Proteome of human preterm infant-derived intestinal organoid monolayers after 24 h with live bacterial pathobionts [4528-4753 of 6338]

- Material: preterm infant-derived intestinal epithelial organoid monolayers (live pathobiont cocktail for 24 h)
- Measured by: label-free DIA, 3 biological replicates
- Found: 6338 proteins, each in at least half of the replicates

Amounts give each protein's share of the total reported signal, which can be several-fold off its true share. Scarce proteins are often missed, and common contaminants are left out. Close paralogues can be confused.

4528. CIAO2B, Cytosolic iron-sulfur assembly component 2B [Q9Y3D0]: 6.2 ppm
4529. CIAO3, Cytosolic iron-sulfur assembly component 3 [Q9H6Q4]: 6.2 ppm
4530. COQ4, Ubiquinone biosynthesis protein COQ4 homolog, mitochondrial [Q9Y3A0]: 6.2 ppm
4531. NT5DC2, 5'-nucleotidase domain-containing protein 2 [Q9H857]: 6.2 ppm
4532. ADAM17, Disintegrin and metalloproteinase domain-containing protein 17 [P78536]: 6.2 ppm
4533. TRIO, Triple functional domain protein [O75962]: 6.2 ppm
4534. ATG2A, Autophagy-related protein 2 homolog A [Q2TAZ0]: 6.2 ppm
4535. URI1, Unconventional prefoldin RPB5 interactor 1 [O94763]: 6.2 ppm
4536. ZDHHC13, Palmitoyltransferase ZDHHC13 [Q8IUH4]: 6.2 ppm
4537. PNPLA4, Patatin-like phospholipase domain-containing protein 4 [P41247]: 6.2 ppm
4538. SLC20A2, Sodium-dependent phosphate transporter 2 [Q08357]: 6.2 ppm
4539. UBP1, Upstream-binding protein 1 [Q9NZI7]: 6.2 ppm
4540. TRIM5, Tripartite motif-containing protein 5 [Q9C035]: 6.2 ppm
4541. FOCAD, Focadhesin [Q5VW36]: 6.2 ppm
4542. SNX15, Sorting nexin-15 [Q9NRS6]: 6.2 ppm
4543. CTCF, Transcriptional repressor CTCF [P49711]: 6.2 ppm
4544. ALG10/ALG10B, Dol-P-Glc:Glc(2)Man(9)GlcNAc(2)-PP-Dol alpha-1,2-glucosyltransferase [Q5BKT4]: 6.2 ppm
4545. KIF1C, Kinesin-like protein KIF1C [O43896]: 6.1 ppm
4546. KDM2A, Lysine-specific demethylase 2A [Q9Y2K7]: 6.1 ppm
4547. TUT7, Terminal uridylyltransferase 7 [Q5VYS8]: 6.1 ppm
4548. ATP8A1, Phospholipid-transporting ATPase IA [Q9Y2Q0]: 6.1 ppm
4549. SLC35D2, Nucleotide sugar transporter SLC35D2 [Q76EJ3]: 6.1 ppm
4550. PPP1R12C, Protein phosphatase 1 regulatory subunit 12C [Q9BZL4]: 6.1 ppm
4551. HSPA13, Heat shock 70 kDa protein 13 [P48723]: 6.1 ppm
4552. BCAR3, Breast cancer anti-estrogen resistance protein 3 [O75815]: 6.1 ppm
4553. STX8, Syntaxin-8 [Q9UNK0]: 6.1 ppm
4554. TMEM102, Transmembrane protein 102 [Q8N9M5]: 6.1 ppm
4555. MIOS, GATOR2 complex protein MIOS [Q9NXC5]: 6.1 ppm
4556. VPS11, Vacuolar protein sorting-associated protein 11 homolog [Q9H270]: 6.1 ppm
4557. RPRD2, Regulation of nuclear pre-mRNA domain-containing protein 2 [Q5VT52]: 6.1 ppm
4558. CES3, Carboxylesterase 3 [Q6UWW8]: 6.1 ppm
4559. IRF9, Interferon regulatory factor 9 [Q00978]: 6.1 ppm
4560. STX10, Syntaxin-10 [O60499]: 6.1 ppm
4561. TSC1, Hamartin [Q92574]: 6.1 ppm
4562. MARK3, MAP/microtubule affinity-regulating kinase 3 [P27448]: 6.1 ppm
4563. LIPE, Hormone-sensitive lipase [Q05469]: 6.1 ppm
4564. RRP12, RRP12-like protein [Q5JTH9]: 6 ppm
4565. THUMPD3, tRNA (guanine(6)-N(2))-methyltransferase THUMP3 [Q9BV44]: 6 ppm
4566. CBFB, Core-binding factor subunit beta [Q13951]: 6 ppm
4567. KCTD9, BTB/POZ domain-containing protein KCTD9 [Q7L273]: 6 ppm
4568. GLRX5, Glutaredoxin-related protein 5, mitochondrial [Q86SX6]: 6 ppm
4569. SMARCC1, SWI/SNF complex subunit SMARCC1 [Q92922]: 6 ppm
4570. UPF3B, Regulator of nonsense transcripts 3B [Q9BZI7]: 6 ppm
4571. EFR3A, Protein EFR3 homolog A [Q14156]: 6 ppm
4572. LGALS2, Galectin-2 [P05162]: 6 ppm
4573. FMR1, Fragile X messenger ribonucleoprotein 1 [Q06787]: 6 ppm
4574. NLRX1, NLR family member X1 [Q86UT6]: 6 ppm
4575. WDR33, pre-mRNA 3' end processing protein WDR33 [Q9C0J8]: 6 ppm
4576. TPRG1L, Tumor protein p63-regulated gene 1-like protein [Q5T0D9]: 6 ppm
4577. DYNLT3, Dynein light chain Tctex-type 3 [P51808]: 6 ppm
4578. RAB11FIP3, Rab11 family-interacting protein 3 [O75154]: 6 ppm
4579. XRCC4, DNA repair protein XRCC4 [Q13426]: 6 ppm
4580. POGZ, Pogo transposable element with ZNF domain [Q7Z3K3]: 6 ppm
4581. RMC1, Regulator of MON1-CCZ1 complex [Q96DM3]: 6 ppm
4582. DIAPH2, Protein diaphanous homolog 2 [O60879]: 6 ppm
4583. ZSWIM8, Zinc finger SWIM domain-containing protein 8 [A7E2V4]: 6 ppm
4584. BLOC1S5, Biogenesis of lysosome-related organelles complex 1 subunit 5 [Q8TDH9]: 6 ppm
4585. SLC9A1, Sodium/hydrogen exchanger 1 [P19634]: 6 ppm
4586. NAA30, N-alpha-acetyltransferase 30 [Q147X3]: 6 ppm
4587. ANTXR2, Anthrax toxin receptor 2 [P58335]: 6 ppm
4588. DMXL2, DmX-like protein 2 [Q8TDJ6]: 6 ppm
4589. MIGA1, Mitoguardin 1 [Q8NAN2]: 6 ppm
4590. SH3BP4, SH3 domain-binding protein 4 [Q9P0V3]: 6 ppm
4591. CLSTN1, Calsyntenin-1 [O94985]: 6 ppm
4592. NCOR1, Nuclear receptor corepressor 1 [O75376]: 6 ppm
4593. CRABP2, Cellular retinoic acid-binding protein 2 [P29373]: 6 ppm
4594. PDE4DIP, Myomegalin [Q5VU43]: 6 ppm
4595. UBE2H, Ubiquitin-conjugating enzyme E2 H [P62256]: 5.9 ppm
4596. MTPAP, Poly(A) RNA polymerase, mitochondrial [Q9NVV4]: 5.9 ppm
4597. GPRC5C, G-protein coupled receptor family C group 5 member C [Q9NQ84]: 5.9 ppm
4598. SSU72, RNA polymerase II subunit A C-terminal domain phosphatase SSU72 [Q9NP77]: 5.9 ppm
4599. ATP13A2, Polyamine-transporting ATPase 13A2 [Q9NQ11]: 5.9 ppm
4600. RALBP1, RalA-binding protein 1 [Q15311]: 5.9 ppm
4601. HECTD1, E3 ubiquitin-protein ligase HECTD1 [Q9ULT8]: 5.9 ppm
4602. DDX50, ATP-dependent RNA helicase DDX50 [Q9BQ39]: 5.9 ppm
4603. RBM27, RNA-binding protein 27 [Q9P2N5]: 5.9 ppm
4604. INTS11, Integrator complex subunit 11 [Q5TA45]: 5.9 ppm
4605. GPR180, Integral membrane protein GPR180 [Q86V85]: 5.9 ppm
4606. GSTCD, Glutathione S-transferase C-terminal domain-containing protein [Q8NEC7]: 5.9 ppm
4607. CTR9, RNA polymerase-associated protein CTR9 homolog [Q6PD62]: 5.9 ppm
4608. PTK6, Protein-tyrosine kinase 6 [Q13882]: 5.9 ppm
4609. ZNF687, Zinc finger protein 687 [Q8N1G0]: 5.9 ppm
4610. LIG4, DNA ligase 4 [P49917]: 5.9 ppm
4611. CDK18, Cyclin-dependent kinase 18 [Q07002]: 5.9 ppm
4612. SLC35A4, SLC35A4 upstream open reading frame protein [L0R6Q1]: 5.9 ppm
4613. NDUFAF7, Protein arginine methyltransferase NDUFAF7, mitochondrial [Q7L592]: 5.8 ppm
4614. DAB2IP, Disabled homolog 2-interacting protein [Q5VWQ8]: 5.8 ppm
4615. H1-2, Histone H1.2 [P16403]: 5.8 ppm
4616. NF2, Merlin [P35240]: 5.8 ppm
4617. GPKOW, G-patch domain and KOW motifs-containing protein [Q92917]: 5.8 ppm
4618. XIRP2, Xin actin-binding repeat-containing protein 2 [A4UGR9]: 5.8 ppm
4619. LRRC41, Leucine-rich repeat-containing protein 41 [Q15345]: 5.8 ppm
4620. VWA8, von Willebrand factor A domain-containing protein 8 [A3KMH1]: 5.8 ppm
4621. DTX3L, E3 ubiquitin-protein ligase DTX3L [Q8TDB6]: 5.8 ppm
4622. TGFB1, Transforming growth factor beta-1 proprotein [P01137]: 5.8 ppm
4623. FADD, FAS-associated death domain protein [Q13158]: 5.8 ppm
4624. UQCC2, Ubiquinol-cytochrome c reductase complex assembly factor 2 [Q9BRT2]: 5.8 ppm
4625. KAT5, Histone acetyltransferase KAT5 [Q92993]: 5.8 ppm, found in 2 of 3
4626. RUFY1, RUN and FYVE domain-containing protein 1 [Q96T51]: 5.8 ppm
4627. MANBA, Beta-mannosidase [O00462]: 5.8 ppm
4628. B3GNT8, UDP-GlcNAc:betaGal beta-1,3-N-acetylglucosaminyltransferase 8 [Q7Z7M8]: 5.8 ppm
4629. PIK3R2, Phosphatidylinositol 3-kinase regulatory subunit beta [O00459]: 5.8 ppm
4630. SMIM12, Small integral membrane protein 12 [Q96EX1]: 5.8 ppm
4631. VPS39, Vam6/Vps39-like protein [Q96JC1]: 5.8 ppm
4632. ALG13, UDP-N-acetylglucosamine transferase subunit ALG13 [Q9NP73]: 5.8 ppm
4633. ZC3HC1, Zinc finger C3HC-type protein 1 [Q86WB0]: 5.8 ppm
4634. ZMYND8, MYND-type zinc finger-containing chromatin reader ZMYND8 [Q9ULU4]: 5.8 ppm
4635. NOL4L, Nucleolar protein 4-like [Q96MY1]: 5.8 ppm
4636. SLC44A3, Choline transporter-like protein 3 [Q8N4M1]: 5.8 ppm
4637. RNLS, Renalase [Q5VYX0]: 5.8 ppm
4638. COIL, Coilin [P38432]: 5.8 ppm
4639. NIP7, 60S ribosome subunit biogenesis protein NIP7 homolog [Q9Y221]: 5.8 ppm
4640. MRPL51, Large ribosomal subunit protein mL51 [Q4U2R6]: 5.8 ppm
4641. MARVELD3, MARVEL domain-containing protein 3 [Q96A59]: 5.7 ppm
4642. APOL1, Apolipoprotein L1 [O14791]: 5.7 ppm
4643. BIRC3/BIRC2, Baculoviral IAP repeat-containing protein 3 [Q13489]: 5.7 ppm
4644. ANKMY2, Ankyrin repeat and MYND domain-containing protein 2 [Q8IV38]: 5.7 ppm
4645. GGA3, ADP-ribosylation factor-binding protein GGA3 [Q9NZ52]: 5.7 ppm
4646. TAX1BP1, Tax1-binding protein 1 [Q86VP1]: 5.7 ppm
4647. OTUD7B, OTU domain-containing protein 7B [Q6GQQ9]: 5.7 ppm
4648. SLC2A13, Proton myo-inositol cotransporter [Q96QE2]: 5.7 ppm
4649. POLR2I, DNA-directed RNA polymerase II subunit RPB9 [P36954]: 5.7 ppm
4650. F3, Tissue factor [P13726]: 5.7 ppm
4651. UNC13B, Protein unc-13 homolog B [O14795]: 5.7 ppm
4652. HLCS, Biotin--protein ligase [P50747]: 5.7 ppm
4653. ITPKC, Inositol-trisphosphate 3-kinase C [Q96DU7]: 5.7 ppm
4654. SMG8, Nonsense-mediated mRNA decay factor SMG8 [Q8ND04]: 5.7 ppm
4655. TPCN1, Two pore channel protein 1 [Q9ULQ1]: 5.7 ppm
4656. POLR1A, DNA-directed RNA polymerase I subunit RPA1 [O95602]: 5.7 ppm
4657. DNAJB12, DnaJ homolog subfamily B member 12 [Q9NXW2]: 5.7 ppm
4658. LENG8, Leukocyte receptor cluster member 8 [Q96PV6]: 5.7 ppm
4659. EXOG, Nuclease EXOG, mitochondrial [Q9Y2C4]: 5.7 ppm
4660. PDSS1, All trans-polyprenyl-diphosphate synthase PDSS1 [Q5T2R2]: 5.7 ppm
4661. TMPRSS2, Transmembrane protease serine 2 [O15393]: 5.7 ppm
4662. DTNBP1, Dysbindin [Q96EV8]: 5.7 ppm
4663. FOXO3, Forkhead box protein O3 [O43524]: 5.6 ppm
4664. RBMS2, RNA-binding motif, single-stranded-interacting protein 2 [Q15434]: 5.6 ppm
4665. GTPBP4, GTP-binding protein 4 [Q9BZE4]: 5.6 ppm
4666. CDKN1B, Cyclin-dependent kinase inhibitor 1B [P46527]: 5.6 ppm
4667. UNC13D, Protein unc-13 homolog D [Q70J99]: 5.6 ppm
4668. ATP6V1F, V-type proton ATPase subunit F [Q16864]: 5.6 ppm
4669. RNASEL, 2-5A-dependent ribonuclease [Q05823]: 5.6 ppm
4670. APH1A, Gamma-secretase subunit APH-1A [Q96BI3]: 5.6 ppm
4671. RTN4IP1, NAD(P)H oxidoreductase RTN4IP1, mitochondrial [Q8WWV3]: 5.6 ppm
4672. NHEJ1, Non-homologous end-joining factor 1 [Q9H9Q4]: 5.6 ppm
4673. EED, Polycomb protein EED [O75530]: 5.6 ppm
4674. ATPAF1, ATP synthase mitochondrial F1 complex assembly factor 1 [Q5TC12]: 5.6 ppm
4675. PBRM1, Protein polybromo-1 [Q86U86]: 5.6 ppm
4676. DDX47, Probable ATP-dependent RNA helicase DDX47 [Q9H0S4]: 5.6 ppm
4677. ANKRD13A, Ankyrin repeat domain-containing protein 13A [Q8IZ07]: 5.6 ppm
4678. BAIAP2, BAR/IMD domain-containing adapter protein 2 [Q9UQB8]: 5.6 ppm
4679. GTF2E1, General transcription factor IIE subunit 1 [P29083]: 5.6 ppm
4680. DIPK2A, Divergent protein kinase domain 2A [Q8NDZ4]: 5.6 ppm
4681. TBCC, Tubulin-specific chaperone C [Q15814]: 5.6 ppm
4682. METTL14, N(6)-adenosine-methyltransferase non-catalytic subunit METTL14 [Q9HCE5]: 5.6 ppm
4683. RBCK1, RanBP-type and C3HC4-type zinc finger-containing protein 1 [Q9BYM8]: 5.6 ppm
4684. MAPK9, Mitogen-activated protein kinase 9 [P45984]: 5.6 ppm
4685. GTF3C1, General transcription factor 3C polypeptide 1 [Q12789]: 5.6 ppm
4686. CLASP1, CLIP-associating protein 1 [Q7Z460]: 5.6 ppm
4687. CMC1, COX assembly mitochondrial protein homolog [Q7Z7K0]: 5.6 ppm
4688. SPHK2, Sphingosine kinase 2 [Q9NRA0]: 5.5 ppm
4689. CHD1L, Chromodomain-helicase-DNA-binding protein 1-like [Q86WJ1]: 5.5 ppm
4690. MOB2, MOB kinase activator 2 [Q70IA6]: 5.5 ppm
4691. CNNM3, Metal transporter CNNM3 [Q8NE01]: 5.5 ppm
4692. IFNGR1, Interferon gamma receptor 1 [P15260]: 5.5 ppm
4693. KLF4, Krueppel-like factor 4 [O43474]: 5.5 ppm
4694. COMMD4, COMM domain-containing protein 4 [Q9H0A8]: 5.5 ppm
4695. PCID2, PCI domain-containing protein 2 [Q5JVF3]: 5.5 ppm
4696. HIGD2A, HIG1 domain family member 2A, mitochondrial [Q9BW72]: 5.5 ppm
4697. CD276, CD276 antigen [Q5ZPR3]: 5.5 ppm
4698. CLDND1, Claudin domain-containing protein 1 [Q9NY35]: 5.5 ppm
4699. HEATR3, HEAT repeat-containing protein 3 [Q7Z4Q2]: 5.5 ppm
4700. POP1, Ribonucleases P/MRP protein subunit POP1 [Q99575]: 5.5 ppm
4701. DUT, Deoxyuridine 5'-triphosphate nucleotidohydrolase, mitochondrial [P33316]: 5.5 ppm
4702. DMXL1, DmX-like protein 1 [Q9Y485]: 5.5 ppm
4703. MAP4K3, Mitogen-activated protein kinase kinase kinase kinase 3 [Q8IVH8]: 5.5 ppm
4704. ADCY6, Adenylate cyclase type 6 [O43306]: 5.5 ppm
4705. ASAP1, Arf-GAP with SH3 domain, ANK repeat and PH domain-containing protein 1 [Q9ULH1]: 5.5 ppm
4706. HYCC2, Hyccin 2 [Q8IXS8]: 5.5 ppm
4707. PIEZO1, Piezo-type mechanosensitive ion channel component 1 [Q92508]: 5.5 ppm
4708. RWDD1, RWD domain-containing protein 1 [Q9H446]: 5.5 ppm
4709. KIF13A, Kinesin-like protein KIF13A [Q9H1H9]: 5.5 ppm
4710. GPR39, G-protein coupled receptor 39 [O43194]: 5.5 ppm
4711. MCM5, DNA replication licensing factor MCM5 [P33992]: 5.5 ppm
4712. TMEM160, Transmembrane protein 160 [Q9NX00]: 5.5 ppm
4713. DOK4, Docking protein 4 [Q8TEW6]: 5.4 ppm
4714. RAPGEF1, Rap guanine nucleotide exchange factor 1 [Q13905]: 5.4 ppm
4715. EXOSC9, Exosome complex component RRP45 [Q06265]: 5.4 ppm
4716. TNK1, Non-receptor tyrosine-protein kinase TNK1 [Q13470]: 5.4 ppm
4717. PDRG1, p53 and DNA damage-regulated protein 1 [Q9NUG6]: 5.4 ppm, found in 2 of 3
4718. APOL2, Apolipoprotein L2 [Q9BQE5]: 5.4 ppm
4719. SLC25A52/SLC25A51, Mitochondrial nicotinamide adenine dinucleotide transporter SLC25A52 [Q3SY17]: 5.4 ppm
4720. SLC25A36, Solute carrier family 25 member 36 [Q96CQ1]: 5.4 ppm
4721. RNF128, E3 ubiquitin-protein ligase RNF128 [Q8TEB7]: 5.4 ppm
4722. HELZ2, 3'-5' exoribonuclease HELZ2 [Q9BYK8]: 5.4 ppm
4723. PDCL3, Phosducin-like protein 3 [Q9H2J4]: 5.4 ppm
4724. MAP3K11, Mitogen-activated protein kinase kinase kinase 11 [Q16584]: 5.4 ppm
4725. PTDSS2, Phosphatidylserine synthase 2 [Q9BVG9]: 5.4 ppm
4726. QRICH1, Transcriptional regulator QRICH1 [Q2TAL8]: 5.4 ppm
4727. LAMB2, Laminin subunit beta-2 [P55268]: 5.4 ppm
4728. UBE4B, Ubiquitin conjugation factor E4 B [O95155]: 5.4 ppm
4729. SIL1, Nucleotide exchange factor SIL1 [Q9H173]: 5.4 ppm
4730. TMEM223, Transmembrane protein 223 [A0PJW6]: 5.4 ppm
4731. GTPBP3, 5-taurinomethyluridine-[tRNA] synthase subunit GTPB3, mitochondrial [Q969Y2]: 5.4 ppm
4732. SORBS3, Vinexin [O60504]: 5.4 ppm
4733. RICTOR, Rapamycin-insensitive companion of mTOR [Q6R327]: 5.4 ppm
4734. C11orf68, UPF0696 protein C11orf68 [Q9H3H3]: 5.4 ppm
4735. MAN2B2, Epididymis-specific alpha-mannosidase [Q9Y2E5]: 5.4 ppm
4736. MYO9B, Unconventional myosin-IXb [Q13459]: 5.3 ppm
4737. CCDC90B, Coiled-coil domain-containing protein 90B, mitochondrial [Q9GZT6]: 5.3 ppm
4738. CPO, Carboxypeptidase O [Q8IVL8]: 5.3 ppm
4739. NCOR2, Nuclear receptor corepressor 2 [Q9Y618]: 5.3 ppm
4740. EXOSC4, Exosome complex component RRP41 [Q9NPD3]: 5.3 ppm
4741. CTDP1, RNA polymerase II subunit A C-terminal domain phosphatase [Q9Y5B0]: 5.3 ppm
4742. CREB1, Cyclic AMP-responsive element-binding protein 1 [P16220]: 5.3 ppm
4743. NMRAL1, NmrA-like family domain-containing protein 1 [Q9HBL8]: 5.3 ppm
4744. EXOC6, Exocyst complex component 6 [Q8TAG9]: 5.3 ppm
4745. MED8, Mediator of RNA polymerase II transcription subunit 8 [Q96G25]: 5.3 ppm
4746. PEAK1, Inactive tyrosine-protein kinase PEAK1 [Q9H792]: 5.3 ppm
4747. POLR1C, DNA-directed RNA polymerases I and III subunit RPAC1 [O15160]: 5.3 ppm
4748. EOGT, EGF domain-specific O-linked N-acetylglucosamine transferase [Q5NDL2]: 5.3 ppm
4749. DCAF8, DDB1- and CUL4-associated factor 8 [Q5TAQ9]: 5.3 ppm
4750. SLC26A2, Sulfate transporter [P50443]: 5.3 ppm
4751. IRAK1, Interleukin-1 receptor-associated kinase 1 [P51617]: 5.3 ppm
4752. DYM, Dymeclin [Q7RTS9]: 5.3 ppm
4753. VMA12, Vacuolar ATPase assembly protein VMA12 [Q8N511]: 5.3 ppm